**Parkinsonism associated deglycase (PARK7), Chlorocebus sabaeus [A0A0D9S8R1]**

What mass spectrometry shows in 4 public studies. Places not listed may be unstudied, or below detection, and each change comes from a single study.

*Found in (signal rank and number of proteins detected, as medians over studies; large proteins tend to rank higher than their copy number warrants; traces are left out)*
COS-7 cells	#950 of 7900 (1 study)
Vero E6 cells (Chlorocebus sabaeus with Severe acute respiratory syndrome coronavirus 2)	#1400 of 4300 (3 studies, 710 to 1700)
Vero E6 cells	#1700 of 5100 (2 studies, 1700 to 1800)